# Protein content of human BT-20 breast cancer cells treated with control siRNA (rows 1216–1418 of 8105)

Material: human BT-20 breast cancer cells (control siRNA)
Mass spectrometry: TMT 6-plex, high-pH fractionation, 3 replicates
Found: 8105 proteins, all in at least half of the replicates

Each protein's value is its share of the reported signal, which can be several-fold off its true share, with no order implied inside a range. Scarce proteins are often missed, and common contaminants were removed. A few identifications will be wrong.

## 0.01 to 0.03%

| Symbol | Protein |
| --- | --- |
| AARS2 | Alanine--tRNA ligase, mitochondrial |
| ABAT | 4-aminobutyrate aminotransferase, mitochondrial |
| ABCF2 | ATP-binding cassette sub-family F member 2 |
| ABCF3 | ATP-binding cassette sub-family F member 3 |
| ACO1 | Cytoplasmic aconitate hydratase |
| AGK | Acylglycerol kinase, mitochondrial |
| ANKFY1 | Rabankyrin-5 |
| ANXA3 | Annexin A3 |
| APRT | Adenine phosphoribosyltransferase |
| ARF6 | ADP-ribosylation factor 6 |
| ARHGAP35 | Rho GTPase-activating protein 35 |
| ARL8A | ADP-ribosylation factor-like protein 8A |
| ATAD2 | ATPase family AAA domain-containing protein 2 |
| ATL2 | Atlastin-2 |
| ATP1B3 | Sodium/potassium-transporting ATPase subunit beta-3 |
| ATP2C1 | Calcium-transporting ATPase type 2C member 1 |
| ATP5PO | ATP synthase peripheral stalk subunit OSCP, mitochondrial |
| ATXN2 | Ataxin-2 |
| BAG6 | Large proline-rich protein BAG6 |
| BIN1 | Myc box-dependent-interacting protein 1 |
| BMS1 | Ribosome biogenesis protein BMS1 homolog |
| BPTF | Nucleosome-remodeling factor subunit BPTF |
| BRIX1 | Ribosome biogenesis protein BRX1 homolog |
| CAMK2D | Calcium/calmodulin-dependent protein kinase type II subunit delta |
| CBR3 | Carbonyl reductase [NADPH] 3 |
| CBS | Cystathionine beta-synthase |
| CCDC6 | Coiled-coil domain-containing protein 6 |
| CDK5RAP3 | CDK5 regulatory subunit-associated protein 3 |
| CEP170 | Centrosomal protein of 170 kDa |
| CHCHD2 | Coiled-coil-helix-coiled-coil-helix domain-containing protein 2 |
| CHD8 | Chromodomain-helicase-DNA-binding protein 8 |
| CHMP4B | Charged multivesicular body protein 4b |
| CLPX | ATP-dependent clpX-like chaperone, mitochondrial |
| CNBP | CCHC-type zinc finger nucleic acid binding protein |
| CNN3 | Calponin-3 |
| COX5A | Cytochrome c oxidase subunit 5A, mitochondrial |
| CPNE3 | Copine-3 |
| CRNKL1 | Crooked neck-like protein 1 |
| CUL5 | Cullin-5 |
| CYCS | Cytochrome c |
| DAP3 | Small ribosomal subunit protein mS29 |
| DDX42 | ATP-dependent RNA helicase DDX42 |
| DSG2 | Desmoglein-2 |
| DST | Dystonin |
| ECT2 | Protein ECT2 |
| EDF1 | Endothelial differentiation-related factor 1 |
| EHD4 | EH domain-containing protein 4 |
| EHHADH | Peroxisomal bifunctional enzyme |
| EIF3D | Eukaryotic translation initiation factor 3 subunit D |
| ERBIN | Erbin |
| ERH | Enhancer of rudimentary homolog |
| EXOC5 | Exocyst complex component 5 |
| FAM3C | Protein FAM3C |
| FANCI | Fanconi anemia group I protein |
| FKBP5 | Peptidyl-prolyl cis-trans isomerase FKBP5 |
| FKBP9 | Peptidyl-prolyl cis-trans isomerase FKBP9 |
| FNDC3B | Fibronectin type III domain-containing protein 3B |
| FYCO1 | FYVE and coiled-coil domain-containing protein 1 |
| G3BP2 | Ras GTPase-activating protein-binding protein 2 |
| GAK | Cyclin-G-associated kinase |
| GAPVD1 | GTPase-activating protein and VPS9 domain-containing protein 1 |
| GGH | Gamma-glutamyl hydrolase |
| GNAI3 | Guanine nucleotide-binding protein G(i) subunit alpha-3 |
| GNB1 | Guanine nucleotide-binding protein G(I)/G(S)/G(T) subunit beta-1 |
| GPKOW | G-patch domain and KOW motifs-containing protein |
| GPS1 | COP9 signalosome complex subunit 1 |
| GRB2 | Growth factor receptor-bound protein 2 |
| GRHL2 | Grainyhead-like protein 2 homolog |
| GRIPAP1 | GRIP1-associated protein 1 |
| HCCS | Holocytochrome c-type synthase |
| HEXA | Beta-hexosaminidase |
| HLA-A | HLA class I histocompatibility antigen, A alpha chain |
| HLTF | Helicase-like transcription factor |
| HMCES | Abasic site processing protein HMCES |
| HMGB2 | High mobility group protein B2 |
| HMGN1 | Non-histone chromosomal protein HMG-14 |
| HSD17B1 | 17-beta-hydroxysteroid dehydrogenase type 1 |
| HTT | Huntingtin |
| INTS1 | Integrator complex subunit 1 |
| ISYNA1 | Inositol-3-phosphate synthase 1 |
| ITGA2 | Integrin alpha-2 |
| ITPRID2 | Protein ITPRID2 |
| KDM3B | Lysine-specific demethylase 3B |
| KIFC1 | Kinesin-like protein KIFC1 |
| KPNA3 | Importin subunit alpha-4 |
| LARS2 | Leucine--tRNA ligase, mitochondrial |
| LIG1 | DNA ligase 1 |
| LIN7C | Protein lin-7 homolog C |
| LMO7 | LIM domain only protein 7 |
| LPCAT1 | Lysophosphatidylcholine acyltransferase 1 |
| LRPAP1 | Alpha-2-macroglobulin receptor-associated protein |
| LSG1 | Large subunit GTPase 1 homolog |
| LSM14B | Protein LSM14 homolog B |
| LTA4H | Leukotriene A-4 hydrolase |
| MAP2K1 | Dual specificity mitogen-activated protein kinase kinase 1 |
| MBOAT7 | Membrane-bound acylglycerophosphatidylinositol O-acyltransferase MBOAT7 |
| MDC1 | Mediator of DNA damage checkpoint protein 1 |
| MGA | MAX gene-associated protein |
| MIPEP | Mitochondrial intermediate peptidase |
| MISP | Mitotic interactor and substrate of PLK1 |
| MOGS | Mannosyl-oligosaccharide glucosidase |
| MPHOSPH10 | U3 small nucleolar ribonucleoprotein protein MPP10 |
| MRPS27 | Small ribosomal subunit protein mS27 |
| MSI2 | RNA-binding protein Musashi homolog 2 |
| MTCL2 | Microtubule cross-linking factor 2 |
| MYDGF | Myeloid-derived growth factor |
| MYH14 | Myosin-14 |
| MYO1D | Unconventional myosin-Id |
| NCOA5 | Nuclear receptor coactivator 5 |
| NDUFA10 | NADH dehydrogenase [ubiquinone] 1 alpha subcomplex subunit 10, mitochondrial |
| NELFB | Negative elongation factor B |
| NEMF | Ribosome quality control complex subunit NEMF |
| NIBAN2 | Protein Niban 2 |
| NIPSNAP1 | Protein NipSnap homolog 1 |
| NOL10 | Nucleolar protein 10 |
| NOLC1 | Nucleolar and coiled-body phosphoprotein 1 |
| NOP14 | Nucleolar protein 14 |
| NPLOC4 | Nuclear protein localization protein 4 homolog |
| NUCKS1 | Nuclear ubiquitous casein and cyclin-dependent kinase substrate 1 |
| NUP160 | Nuclear pore complex protein Nup160 |
| NUP50 | Nuclear pore complex protein Nup50 |
| NUSAP1 | Nucleolar and spindle-associated protein 1 |
| P4HA1 | Prolyl 4-hydroxylase subunit alpha-1 |
| PABPC4 | Polyadenylate-binding protein 4 |
| PAF1 | RNA polymerase II-associated factor 1 homolog |
| PALM3 | Paralemmin-3 |
| PARD3 | Partitioning defective 3 homolog |
| PBXIP1 | Pre-B-cell leukemia transcription factor-interacting protein 1 |
| PCM1 | Pericentriolar material 1 protein |
| PDLIM7 | PDZ and LIM domain protein 7 |
| PLIN4 | Perilipin-4 |
| PMPCA | Mitochondrial-processing peptidase subunit alpha |
| POLDIP2 | Polymerase delta-interacting protein 2 |
| POLDIP3 | Polymerase delta-interacting protein 3 |
| PPIG | Peptidyl-prolyl cis-trans isomerase G |
| PPM1G | Protein phosphatase 1G |
| PPP1R13L | RelA-associated inhibitor |
| PPP2CA | Serine/threonine-protein phosphatase 2A catalytic subunit alpha isoform |
| PRKACA | cAMP-dependent protein kinase catalytic subunit alpha |
| PSMD14 | 26S proteasome non-ATPase regulatory subunit 14 |
| PSMD5 | 26S proteasome non-ATPase regulatory subunit 5 |
| PSMD8 | 26S proteasome non-ATPase regulatory subunit 8 |
| RAB3D | Ras-related protein Rab-3D |
| RAB8A | Ras-related protein Rab-8A |
| RABEP1 | Rab GTPase-binding effector protein 1 |
| RABGAP1 | Rab GTPase-activating protein 1 |
| RACGAP1 | Rac GTPase-activating protein 1 |
| RANBP1 | Ran-specific GTPase-activating protein |
| RBM26 | RNA-binding protein 26 |
| RBM4 | RNA-binding protein 4 |
| RCOR1 | REST corepressor 1 |
| REEP5 | Receptor expression-enhancing protein 5 |
| RFC1 | Replication factor C subunit 1 |
| RFC4 | Replication factor C subunit 4 |
| RPL26 | Large ribosomal subunit protein uL24 |
| RPL27A | Large ribosomal subunit protein uL15 |
| RPL31 | Large ribosomal subunit protein eL31 |
| RPL38 | Large ribosomal subunit protein eL38 |
| RPS25 | Small ribosomal subunit protein eS25 |
| RPS6KA1 | Ribosomal protein S6 kinase alpha-1 |
| RRP12 | RRP12-like protein |
| RRS1 | Ribosome biogenesis regulatory protein homolog |
| SARS2 | Serine--tRNA ligase, mitochondrial |
| SERPINB1 | Leukocyte elastase inhibitor |
| SLC27A4 | Long-chain fatty acid transport protein 4 |
| SLMAP | Sarcolemmal membrane-associated protein |
| SNRPB | Small nuclear ribonucleoprotein-associated proteins B and B' |
| SNX3 | Sorting nexin-3 |
| SORL1 | Sortilin-related receptor |
| SPAG9 | C-Jun-amino-terminal kinase-interacting protein 4 |
| SPECC1 | Cytospin-B |
| SPEN | Msx2-interacting protein |
| SPINT1 | Kunitz-type protease inhibitor 1 |
| SRP14 | Signal recognition particle 14 kDa protein |
| STK3 | Serine/threonine-protein kinase 3 |
| STRBP | Spermatid perinuclear RNA-binding protein |
| SUGT1 | Protein SGT1 homolog |
| TACC1 | Transforming acidic coiled-coil-containing protein 1 |
| TANC1 | Protein TANC1 |
| TEX10 | Testis-expressed protein 10 |
| THOC1 | THO complex subunit 1 |
| THOP1 | Thimet oligopeptidase |
| TMED4 | Transmembrane emp24 domain-containing protein 4 |
| TNIK | TRAF2 and NCK-interacting protein kinase |
| TOR1AIP2 | Torsin-1A-interacting protein 2 |
| TRIM2 | Tripartite motif-containing protein 2 |
| TRIP10 | Cdc42-interacting protein 4 |
| TSNAX | Translin-associated protein X |
| TTF2 | Transcription termination factor 2 |
| TXLNA | Alpha-taxilin |
| UBA3 | NEDD8-activating enzyme E1 catalytic subunit |
| UTP15 | U3 small nucleolar RNA-associated protein 15 homolog |
| VAC14 | Protein VAC14 homolog |
| VDAC3 | Non-selective voltage-gated ion channel VDAC3 |
| VPS11 | Vacuolar protein sorting-associated protein 11 homolog |
| WARS1 | Tryptophan--tRNA ligase, cytoplasmic |
| WBP11 | WW domain-binding protein 11 |
| WDR3 | WD repeat-containing protein 3 |
| WDR33 | pre-mRNA 3' end processing protein WDR33 |
| WDR44 | WD repeat-containing protein 44 |
| ZC3H14 | Zinc finger CCCH domain-containing protein 14 |
| ZMYM4 | Zinc finger MYM-type protein 4 |
| ZNF318 | Zinc finger protein 318 |